== Gipc1, PDZ domain-containing protein GIPC1, Mesocricetus auratus ==

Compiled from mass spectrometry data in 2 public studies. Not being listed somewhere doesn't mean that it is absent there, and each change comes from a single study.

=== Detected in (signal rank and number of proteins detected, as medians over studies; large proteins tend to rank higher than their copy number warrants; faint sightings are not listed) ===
BHK-21 cells  rank 1700 of 7000 (1 study)
inferior colliculus  rank 2400 of 5000 (1 study)

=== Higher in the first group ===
4 °C cold exposure vs 37 °C — hamster BHK-21 fibroblast cells — 1.3× (n=4)